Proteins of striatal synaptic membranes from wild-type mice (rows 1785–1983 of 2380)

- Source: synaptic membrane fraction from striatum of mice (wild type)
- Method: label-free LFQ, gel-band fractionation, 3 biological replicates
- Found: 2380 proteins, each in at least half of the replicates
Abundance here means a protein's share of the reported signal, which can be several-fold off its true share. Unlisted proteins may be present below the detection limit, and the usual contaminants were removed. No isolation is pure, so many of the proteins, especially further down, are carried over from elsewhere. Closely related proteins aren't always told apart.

| Rank | Symbol | Name | Abundance (ppm) |
| --- | --- | --- | --- |
| 1785 | Arvcf | Splicing regulator ARVCF | 13 |
| 1786 | Ptpn5 | Tyrosine-protein phosphatase non-receptor type 5 | 13 |
| 1787 | Ehd1 | EH domain-containing protein 1 | 13 |
| 1788 | Tollip | Toll-interacting protein | 13 |
| 1789 | Nudt10/Nudt11 | Diphosphoinositol polyphosphate phosphohydrolase 3-alpha | 12 |
| 1790 | Tsfm | Elongation factor Ts, mitochondrial | 12 |
| 1791 | Smap1 | Stromal membrane-associated protein 1 | 12 |
| 1792 | Ncstn | Nicastrin | 12 |
| 1793 | Rnf11 | RING finger protein 11 | 12 |
| 1794 | L2hgdh | L-2-hydroxyglutarate dehydrogenase, mitochondrial | 12 |
| 1795 | Cxadr | Coxsackievirus and adenovirus receptor homolog | 12 |
| 1796 | Ube2o | (E3-independent) E2 ubiquitin-conjugating enzyme UBE2O | 12 |
| 1797 | Dhcr7 | 7-dehydrocholesterol reductase | 12 |
| 1798 | Sult4a1 | Sulfotransferase 4A1 | 12 |
| 1799 | Jam3 | Junctional adhesion molecule C | 12 |
| 1800 | Wdr13 | WD repeat-containing protein 13 | 12 |
| 1801 | Vwa8 | von Willebrand factor A domain-containing protein 8 | 12 |
| 1802 | Kcnq2 | Potassium voltage-gated channel subfamily KQT member 2 | 12 |
| 1803 | Ccz1 | Vacuolar fusion protein CCZ1 homolog | 12 |
| 1804 | Ddx1 | ATP-dependent RNA helicase DDX1 | 12 |
| 1805 | Mpp3 | MAGUK p55 subfamily member 3 | 12 |
| 1806 | Chrm1 | Muscarinic acetylcholine receptor M1 | 12 |
| 1807 | Pnpo | Pyridoxine-5'-phosphate oxidase | 12 |
| 1808 | Tmem132a | Transmembrane protein 132A | 12 |
| 1809 | Cpt2 | Carnitine O-palmitoyltransferase 2, mitochondrial | 12 |
| 1810 | Atl2 | Atlastin-2 | 12 |
| 1811 | Nf1 | Neurofibromin | 12 |
| 1812 | Gnl1 | Guanine nucleotide-binding protein-like 1 | 12 |
| 1813 | Sirt5 | NAD-dependent protein deacylase sirtuin-5, mitochondrial | 12 |
| 1814 | Pmm1 | Phosphomannomutase 1 | 12 |
| 1815 | Clptm1 | Putative lipid scramblase CLPTM1 | 12 |
| 1816 | Stxbp3 | Syntaxin-binding protein 3 | 12 |
| 1817 | Lrpap1 | Alpha-2-macroglobulin receptor-associated protein | 12 |
| 1818 | Fbxo2 | F-box only protein 2 | 12 |
| 1819 | Rps2 | Small ribosomal subunit protein uS5 | 12 |
| 1820 | Sh3gl1 | Endophilin-A2 | 12 |
| 1821 | Cpne2 | Copine-2 | 12 |
| 1822 | Epm2aip1 | EPM2A-interacting protein 1 | 12 |
| 1823 | Olfm3 | Noelin-3 | 12 |
| 1824 | Atp9a | Probable phospholipid-transporting ATPase IIA | 12 |
| 1825 | Atxn10 | Ataxin-10 | 12 |
| 1826 | Tmem70 | Transmembrane protein 70, mitochondrial | 12 |
| 1827 | Gabrb1 | Gamma-aminobutyric acid receptor subunit beta-1 | 12 |
| 1828 | Nit2 | Omega-amidase NIT2 | 12 |
| 1829 | Tsg101 | Tumor susceptibility gene 101 protein | 12 |
| 1830 | Sec14l2 | SEC14-like protein 2 | 12 |
| 1831 | Slc23a2 | Solute carrier family 23 member 2 | 11 |
| 1832 | Ap1g1 | AP-1 complex subunit gamma-1 | 11 |
| 1833 | Psmc1 | 26S proteasome regulatory subunit 4 | 11 |
| 1834 | Tecpr1 | Tectonin beta-propeller repeat-containing protein 1 | 11 |
| 1835 | Lamtor1 | Ragulator complex protein LAMTOR1 | 11 |
| 1836 | Mrpl43 | Large ribosomal subunit protein mL43 | 11 |
| 1837 | Ptgr3 | Prostaglandin reductase-3 | 11 |
| 1838 | Fam81a | Protein FAM81A | 11 |
| 1839 | Hip1r | Huntingtin-interacting protein 1-related protein | 11 |
| 1840 | Ap1s2 | AP-1 complex subunit sigma-2 | 11 |
| 1841 | Slc13a3 | Na(+)/dicarboxylate cotransporter 3 | 11 |
| 1842 | Wdr48 | WD repeat-containing protein 48 | 11 |
| 1843 | Rps23 | Small ribosomal subunit protein uS12 | 11 |
| 1844 | Lamp2 | Lysosome-associated membrane glycoprotein 2 | 11 |
| 1845 | Irgm1 | Immunity-related GTPase family M protein 1 | 11 |
| 1846 | Tmem109 | Voltage-gated monoatomic cation channel TMEM109 | 11 |
| 1847 | Rnh1 | Ribonuclease inhibitor | 11 |
| 1848 | Acp6 | Lysophosphatidic acid phosphatase type 6 | 11 |
| 1849 | Prepl | Prolyl endopeptidase-like | 11 |
| 1850 | Rabggta | Geranylgeranyl transferase type-2 subunit alpha | 11 |
| 1851 | Taok2 | Serine/threonine-protein kinase TAO2 | 11 |
| 1852 | Ubqln2 | Ubiquilin-2 | 11 |
| 1853 | Mmut | Methylmalonyl-CoA mutase, mitochondrial | 11 |
| 1854 | Eps15l1 | Epidermal growth factor receptor substrate 15-like 1 | 11 |
| 1855 | Trappc3 | Trafficking protein particle complex subunit 3 | 11 |
| 1856 | Susd2 | Sushi domain-containing protein 2 | 11 |
| 1857 | Psmd7 | 26S proteasome non-ATPase regulatory subunit 7 | 11 |
| 1858 | Hspa1a/Hspa1b | Heat shock 70 kDa protein 1A | 11 |
| 1859 | Cpne7 | Copine-7 | 11 |
| 1860 | Ggct | Gamma-glutamylcyclotransferase | 11 |
| 1861 | Gsg1l | Germ cell-specific gene 1-like protein | 11 |
| 1862 | Cpne1 | Copine-1 | 11 |
| 1863 | Npc2 | NPC intracellular cholesterol transporter 2 | 11 |
| 1864 | Nipa1 | Magnesium transporter NIPA1 | 11 |
| 1865 | Sort1 | Sortilin | 11 |
| 1866 | Hgs | Hepatocyte growth factor-regulated tyrosine kinase substrate | 11 |
| 1867 | Dync1li2 | Cytoplasmic dynein 1 light intermediate chain 2 | 11 |
| 1868 | Pdpr | Pyruvate dehydrogenase phosphatase regulatory subunit, mitochondrial | 11 |
| 1869 | Ndufaf4 | NADH dehydrogenase [ubiquinone] 1 alpha subcomplex assembly factor 4 | 11 |
| 1870 | Abhd3 | Phospholipase ABHD3 | 11 |
| 1871 | Serpina1b/Serpina1c/Serpina1a/… | Alpha-1-antitrypsin 1-2 | 11 |
| 1872 | Rapgef2 | Rap guanine nucleotide exchange factor 2 | 11 |
| 1873 | Cse1l | Exportin-2 | 11 |
| 1874 | Ankrd46 | Ankyrin repeat domain-containing protein 46 | 11 |
| 1875 | Pithd1 | PITH domain-containing protein 1 | 11 |
| 1876 | Synpo | Synaptopodin | 11 |
| 1877 | Syt6 | Synaptotagmin-6 | 11 |
| 1878 | Maip1 | m-AAA protease-interacting protein 1, mitochondrial | 11 |
| 1879 | Coq7 | NADPH-dependent 3-demethoxyubiquinone 3-hydroxylase, mitochondrial | 11 |
| 1880 | Sorl1 | Sortilin-related receptor | 11 |
| 1881 | Adam10 | Disintegrin and metalloproteinase domain-containing protein 10 | 10 |
| 1882 | Bcl2l1 | Bcl-2-like protein 1 | 10 |
| 1883 | Sgta | Small glutamine-rich tetratricopeptide repeat-containing protein alpha | 10 |
| 1884 | Ech1 | Delta(3,5)-Delta(2,4)-dienoyl-CoA isomerase, mitochondrial | 10 |
| 1885 | Vps51 | Vacuolar protein sorting-associated protein 51 homolog | 10 |
| 1886 | Grm8 | Metabotropic glutamate receptor 8 | 10 |
| 1887 | Prpsap1 | Phosphoribosyl pyrophosphate synthase-associated protein 1 | 10 |
| 1888 | Tbcb | Tubulin-folding cofactor B | 10 |
| 1889 | Mat2b | Methionine adenosyltransferase 2 subunit beta | 10 |
| 1890 | Ajap1 | Adherens junction-associated protein 1 | 10 |
| 1891 | Adora2a | Adenosine receptor A2a | 10 |
| 1892 | Mrpl22 | Large ribosomal subunit protein uL22m | 10 |
| 1893 | Dnajb6 | DnaJ homolog subfamily B member 6 | 10 |
| 1894 | Tmeff1 | Tomoregulin-1 | 10 |
| 1895 | Xpo7 | Exportin-7 | 10 |
| 1896 | Kcnip3 | Calsenilin | 10 |
| 1897 | Tst | Thiosulfate sulfurtransferase | 10 |
| 1898 | Ubxn6 | UBX domain-containing protein 6 | 10 |
| 1899 | Tpp1 | Tripeptidyl-peptidase 1 | 10 |
| 1900 | Gba1 | Lysosomal acid glucosylceramidase | 10 |
| 1901 | Rps6 | Small ribosomal subunit protein eS6 | 10 |
| 1902 | Magi2 | Membrane-associated guanylate kinase, WW and PDZ domain-containing protein 2 | 10 |
| 1903 | Snx4 | Sorting nexin-4 | 10 |
| 1904 | Hnrnpk | Heterogeneous nuclear ribonucleoprotein K | 10 |
| 1905 | Slc7a2 | Cationic amino acid transporter 2 | 10 |
| 1906 | Eif4a1 | Eukaryotic initiation factor 4A-I | 10 |
| 1907 | Stam | Signal transducing adapter molecule 1 | 10 |
| 1908 | Mrpl46 | Large ribosomal subunit protein mL46 | 10 |
| 1909 | Sema4d | Semaphorin-4D | 10 |
| 1910 | Igsf1 | Immunoglobulin superfamily member 1 | 10 |
| 1911 | Cdh4 | Cadherin-4 | 10 |
| 1912 | Wnk2 | Serine/threonine-protein kinase WNK2 | 9.9 |
| 1913 | Slc1a1 | Excitatory amino acid transporter 3 | 9.8 |
| 1914 | Adcy8 | Adenylate cyclase type 8 | 9.8 |
| 1915 | Serpine2 | Glia-derived nexin | 9.8 |
| 1916 | Rp2 | Protein XRP2 | 9.8 |
| 1917 | Chmp1a | Charged multivesicular body protein 1a | 9.8 |
| 1918 | Yes1 | Tyrosine-protein kinase Yes | 9.7 |
| 1919 | Surf1 | Surfeit locus protein 1 | 9.7 |
| 1920 | Fmnl2 | Formin-like protein 2 | 9.7 |
| 1921 | Ptpa | Serine/threonine-protein phosphatase 2A activator | 9.7 |
| 1922 | Pisd | Phosphatidylserine decarboxylase proenzyme, mitochondrial | 9.7 |
| 1923 | Ndel1 | Nuclear distribution protein nudE-like 1 | 9.6 |
| 1924 | Mrs2 | Magnesium transporter MRS2 homolog, mitochondrial | 9.6 |
| 1925 | Stx16 | Syntaxin-16 | 9.6 |
| 1926 | Dpm1 | Dolichol-phosphate mannosyltransferase subunit 1 | 9.5 |
| 1927 | Prkca | Protein kinase C alpha type | 9.5 |
| 1928 | Cd82 | CD82 antigen | 9.5 |
| 1929 | Slc27a1 | Long-chain fatty acid transport protein 1 | 9.4 |
| 1930 | Kcnc3 | Voltage-gated potassium channel KCNC3 | 9.4 |
| 1931 | Isyna1 | Inositol-3-phosphate synthase 1 | 9.4 |
| 1932 | Get3 | ATPase GET3 | 9.4 |
| 1933 | Spryd7 | SPRY domain-containing protein 7 | 9.4 |
| 1934 | Slc7a10 | Asc-type amino acid transporter 1 | 9.4 |
| 1935 | Diablo | Diablo IAP-binding mitochondrial protein | 9.4 |
| 1936 | Dync1i2 | Cytoplasmic dynein 1 intermediate chain 2 | 9.3 |
| 1937 | Cox4i2 | Cytochrome c oxidase subunit 4 isoform 2, mitochondrial | 9.3 |
| 1938 | Lnpep | Leucyl-cystinyl aminopeptidase | 9.3 |
| 1939 | Spock2 | Testican-2 | 9.3 |
| 1940 | Htra2 | Serine protease HTRA2, mitochondrial | 9.3 |
| 1941 | Fmn2 | Formin-2 | 9.3 |
| 1942 | Fsd1 | Fibronectin type III and SPRY domain-containing protein 1 | 9.2 |
| 1943 | Mical3 | [F-actin]-monooxygenase MICAL3 | 9.2 |
| 1944 | Blvra | Biliverdin reductase A | 9.2 |
| 1945 | Grin2d | Glutamate receptor ionotropic, NMDA 2D | 9.2 |
| 1946 | Mfn1 | Mitofusin-1 | 9.2 |
| 1947 | Map2k2 | Dual specificity mitogen-activated protein kinase kinase 2 | 9.2 |
| 1948 | Mtres1 | Mitochondrial transcription rescue factor 1 | 9.2 |
| 1949 | Sptb | Spectrin beta chain, erythrocytic | 9.1 |
| 1950 | Mydgf | Myeloid-derived growth factor | 9.1 |
| 1951 | Usp7 | Ubiquitin carboxyl-terminal hydrolase 7 | 9.1 |
| 1952 | Adss1 | Adenylosuccinate synthetase isozyme 1 | 9.1 |
| 1953 | Acsf3 | Malonate--CoA ligase ACSF3, mitochondrial | 9 |
| 1954 | Cbarp | Voltage-dependent calcium channel beta subunit-associated regulatory protein | 9 |
| 1955 | Pcsk2 | Neuroendocrine convertase 2 | 9 |
| 1956 | Pa2g4 | Proliferation-associated protein 2G4 | 8.9 |
| 1957 | Mertk | Tyrosine-protein kinase Mer | 8.9 |
| 1958 | Grm4 | Metabotropic glutamate receptor 4 | 8.9 |
| 1959 | Snap29 | Synaptosomal-associated protein 29 | 8.9 |
| 1960 | Hcn4 | Potassium/sodium hyperpolarization-activated cyclic nucleotide-gated channel 4 | 8.9 |
| 1961 | Islr2 | Immunoglobulin superfamily containing leucine-rich repeat protein 2 | 8.9 |
| 1962 | Syt11 | Synaptotagmin-11 | 8.8 |
| 1963 | Atp2c1 | Calcium-transporting ATPase type 2C member 1 | 8.8 |
| 1964 | Snx1 | Sorting nexin-1 | 8.8 |
| 1965 | Pak2 | Serine/threonine-protein kinase PAK 2 | 8.8 |
| 1966 | Apod | Apolipoprotein D | 8.8 |
| 1967 | Blmh | Bleomycin hydrolase | 8.8 |
| 1968 | Tmem121b | Transmembrane protein 121B | 8.7 |
| 1969 | Lrrc47 | Leucine-rich repeat-containing protein 47 | 8.7 |
| 1970 | Mpi | Mannose-6-phosphate isomerase | 8.7 |
| 1971 | Tmco1 | Calcium load-activated calcium channel | 8.7 |
| 1972 | Psph | Phosphoserine phosphatase | 8.7 |
| 1973 | Slc8a3 | Sodium/calcium exchanger 3 | 8.7 |
| 1974 | Hexa | Beta-hexosaminidase subunit alpha | 8.7 |
| 1975 | Kcnc2 | Voltage-gated potassium channel KCNC2 | 8.6 |
| 1976 | Ampd2 | AMP deaminase 2 | 8.6 |
| 1977 | Epha7 | Ephrin type-A receptor 7 | 8.6 |
| 1978 | Kcna3 | Potassium voltage-gated channel subfamily A member 3 | 8.6 |
| 1979 | Sorbs1 | Sorbin and SH3 domain-containing protein 1 | 8.6 |
| 1980 | Srgap2 | SLIT-ROBO Rho GTPase-activating protein 2 | 8.6 |
| 1981 | Cnpy2 | Protein canopy homolog 2 | 8.6 |
| 1982 | Dusp3 | Dual specificity protein phosphatase 3 | 8.6 |
| 1983 | Set | Protein SET | 8.6 |